**Partially decellularized versus native adult zebrafish heart ventricles**

Pooled adult zebrafish ventricles were either left untreated or taken partway through an SDS decellularization protocol. The detergent progressively strips cellular proteins while the extracellular matrix remains. Comparing equal protein amounts reveals what becomes concentrated early in the process.

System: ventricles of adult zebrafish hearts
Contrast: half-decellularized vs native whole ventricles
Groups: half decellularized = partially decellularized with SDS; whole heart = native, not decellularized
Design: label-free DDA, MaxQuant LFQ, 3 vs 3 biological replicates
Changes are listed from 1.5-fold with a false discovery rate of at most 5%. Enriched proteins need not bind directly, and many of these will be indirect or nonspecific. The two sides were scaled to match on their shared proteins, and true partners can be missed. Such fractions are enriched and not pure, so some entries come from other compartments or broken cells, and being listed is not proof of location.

Of 389 proteins compared, 129 were enriched.

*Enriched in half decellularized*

| Gene | Protein | Factor |
| --- | --- | --- |
| col6a6 | Collagen, type VI, alpha 4a | 230× |
| vwf | von Willebrand factor | 51× |
| col6a2 | Collagen, type VI, alpha 2 | 32× |
| col6a3 | Collagen, type VI, alpha 3 | 32× |
| col1a2 | Procollagen type I alpha 2 chain | 27× |
| fn1b | Fibronectin 1b | 20× |
| col6a1 | Collagen, type VI, alpha 1 | 18× |
| ttna | Titin a | 8.7× |
| ttnb | Titin, tandem duplicate 1 | 8.2× |
| A0A0G2L1F5 | Spectrin beta chain | 7× |
| arvcfb | ARVCF, delta catenin family member b | 5.5× |
| atp5ib | ATP synthase membrane subunit eb | 5.2× |
| plecb | Plectin b | 5× |
| fgg | Fgg protein | 4.6× |
| fgb | Fibrinogen beta chain | 4.2× |
| ahnak | AHNAK nucleoprotein | 4.1× |
| esyt1b | Extended synaptotagmin-like protein 1b | 4.1× |
| lama4 | Laminin, alpha 4 | 4× |
| anxa11a | Annexin | 3.6× |
| add3a | Add3a protein | 3.6× |
| anxa6 | Annexin | 3.6× |
| sptb | Spectrin beta chain | 3.6× |
| ank3b | Ankyrin 3b | 3.6× |
| A0A2R8QKL9 | Transglutaminase 1 like 1 | 3.6× |
| lamc1 | Laminin subunit gamma-1 | 3.4× |
| fga | Fibrinogen alpha chain | 3.3× |
| slc8a1a | Slc8a1a protein | 3.3× |
| spna2 | Spectrin alpha, non-erythrocytic 1 | 3× |
| add1 | adducin 1 (Alpha) | 3× |
| lama5 | Laminin alpha 5 | 2.9× |
| cox7a1 | Cytochrome c oxidase subunit 7A1, mitochondrial | 2.8× |
| popdc2 | Popeye domain-containing 2 | 2.5× |
| vmhcl | Myosin heavy chain 7-like | 2.5× |
| uqcr10 | Ubiquinol-cytochrome c reductase, complex III subunit X | 2.4× |
| LOC100330353 | Plakophilin 3b | 2.4× |
| anxa2a | Annexin | 2.4× |
| mt-nd1 | NADH-ubiquinone oxidoreductase chain 1 | 2.3× |
| vmhc | Ventricular myosin heavy chain | 2.3× |
| flnca | Filamin C, gamma a (actin-binding protein 280) | 2.3× |
| atp1a1a.1 | Sodium/potassium-transporting ATPase subunit alpha | 2.3× |
| A0A0R4IP30 | Sorbin and SH3 domain-containing 1 | 2.3× |
| flncb | Filamin C, gamma b (actin-binding protein 280) | 2.3× |
| popdc1 | Popeye domain-containing protein 1 | 2.2× |
| vdac1 | Vdac1 protein | 2.2× |
| histh1l1 | Histone H1 | 2.2× |
| eppk1 | Epiplakin 1 | 2.1× |
| msna | Moesin a | 2.1× |
| anxa4 | Annexin | 2.1× |
| A0A0R4IGQ8 | Myomesin 1b | 2× |
| CR847973.1 | Myomesin 2a | 2× |
| mybpc3 | Myosin-binding protein C, cardiac | 2× |
| vdac2 | Vdac2 protein | 1.9× |
| ubb | Ubiquitin B | 1.9× |
| zgc:153887 | Zgc:153887 protein | 1.9× |
| ctnna1 | Catenin alpha-1 | 1.9× |
| si:ch211-236l14.3 | Carnitine palmitoyltransferase 1Ab (liver) | 1.9× |
| nnt | Nicotinamide nucleotide transhydrogenase | 1.8× |
| A0A2R9YJH5 | Creatine kinase, mitochondrial 2a (sarcomeric) | 1.8× |
| atp1a3b | Sodium/potassium-transporting ATPase subunit alpha | 1.8× |
| vdac3 | Voltage-dependent anion channel 3 | 1.7× |
| cltcb | Clathrin heavy chain | 1.7× |
| cast | Calpastatin | 1.7× |
| rpsa | Small ribosomal subunit protein uS2 | 1.7× |
| fhl2a | Four and a half LIM domains 2a | 1.6× |
| sorbs2a | Sorbin and SH3 domain-containing 2a | 1.6× |
| A0A0R4IBQ7 | Coagulation factor VIII, procoagulant component | 1.6× |
| immt | MICOS complex subunit MIC60 | 1.6× |
| actn2b | Actinin, alpha 2b | 1.6× |
| atp2a2a | Calcium-transporting ATPase | 1.6× |
| cp | Ceruloplasmin | 1.6× |
| pfkmb | ATP-dependent 6-phosphofructokinase | 1.5× |

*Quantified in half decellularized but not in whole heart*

| Gene or accession | Protein name | Replicates detected |
| --- | --- | --- |
| hspg2 | Heparan sulfate proteoglycan 2 | 3/3 |
| itih2 | Inter-alpha-trypsin inhibitor heavy chain 2 | 3/3 |
| dspb | Desmoplakin-B | 3/3 |
| postnb | Periostin | 3/3 |
| col4a2 | Collagen, type IV, alpha 2 | 3/3 |
| myhb | Myosin, heavy chain b | 3/3 |
| zgc:86725 | Actin, alpha, cardiac muscle 1a | 3/3 |
| col1a1a | Col1a1 protein | 3/3 |
| si:dkey-28b4.8 | Calcium-transporting ATPase | 3/3 |
| emilin1a | EMILIN-1-A | 3/3 |
| CH211-232P17.2-001 | Novel protein similar to vertebrate pentaxin-related | 3/3 |
| A0A140LGX4 | Obscurin, cytoskeletal calmodulin and titin-interacting RhoGEF b | 3/3 |
| palm1b | Paralemmin-1 | 3/3 |
| col1a1b | Collagen, type I, alpha 3 | 3/3 |
| emilin1b | Elastin microfibril interfacer 1b | 3/3 |
| A0A0H2UKN4 | Utrophin | 3/3 |
| pleca | Plectin a | 3/3 |
| anxa11b | Annexin | 3/3 |
| ryr2b | Ryanodine receptor 2b (cardiac) | 3/3 |
| A0A140LFP0 | Obscurin, cytoskeletal calmodulin and titin-interacting RhoGEF b | 3/3 |
| obscnb | Obscurin, cytoskeletal calmodulin and titin-interacting RhoGEF b | 3/3 |
| tmem256 | Transmembrane protein 256 | 3/3 |
| itgb1b | Integrin beta | 3/3 |
| mylkb | Myosin light chain kinase b | 3/3 |
| tln1 | Talin 1 | 3/3 |
| col5a1 | Collagen type V alpha-1 | 3/3 |
| lamb1b | Laminin, beta 1b | 3/3 |
| mgst3 | Microsomal glutathione S-transferase 3a | 3/3 |
| mt-nd5 | NADH-ubiquinone oxidoreductase chain 5 | 3/3 |
| ccdc141 | Coiled-coil domain-containing 141 | 3/3 |
| alpl | Alkaline phosphatase | 3/3 |
| lamb2 | Laminin, beta 2 (laminin S) | 3/3 |
| slc16a3 | Monocarboxylate transporter 4b | 3/3 |
| fbn2b | Fibrillin 2 | 3/3 |
| uqcrq | Ubiquinol-cytochrome c reductase, complex III subunit VII | 3/3 |
| lrrc15 | Leucine-rich repeat-containing 15 | 3/3 |
| lmo7a | LIM domain 7a | 3/3 |
| itih3a.1 | Inter-alpha-trypsin inhibitor heavy chain H3 | 3/3 |
| col1a1b | Collagen, type I, alpha 3 | 3/3 |
| dync1h1 | Dynein cytoplasmic 1 heavy chain 1 | 3/3 |
| nid1a | Nidogen 1a | 3/3 |
| zgc:194878 | Uncharacterized protein | 3/3 |
| samm50b | Sorting and assembly machinery component 50 homolog B | 3/3 |
| A0A2R8QPD1 | Utrophin | 3/3 |
| sptbn1 | LOC553451 protein | 3/3 |
| mmrn2a | Multimerin 2a | 3/3 |
| serpinb1l4 | Serpin peptidase inhibitor, clade B (ovalbumin), member 14 | 3/3 |
| A0A2R8QI77 | Periaxin | 3/3 |
| palm2 | Paralemmin 2 | 3/3 |
| tns1b | Tensin 1b | 3/3 |
| ank2b | Ankyrin 2b, neuronal | 3/3 |
| hnrpdl | Heterogeneous nuclear ribonucleoprotein D-like | 3/3 |
| synpo2lb | Synaptopodin 2-like b | 3/3 |
| lrrc17 | Leucine rich repeat containing 17 | 3/3 |
| dpt | Novel protein similar to vertebrate dermatopontin (DPT) | 3/3 |
| mylk2 | Myosin light chain kinase 2 | 3/3 |
| A0A140LFY0 | Nidogen 1b | 3/3 |
| glud1a | Glutamate dehydrogenase 1a | 3/3 |

Collagen VI chains, collagen I, fibronectin 1b, von Willebrand factor, perlecan and periostin show the strongest enrichment, marking the emerging matrix scaffold. Detergent-resistant cytoskeletal and membrane-skeleton proteins such as titin, plectin, spectrins, adducins and ankyrin 3b also rise. All gains are relative to an equal protein load.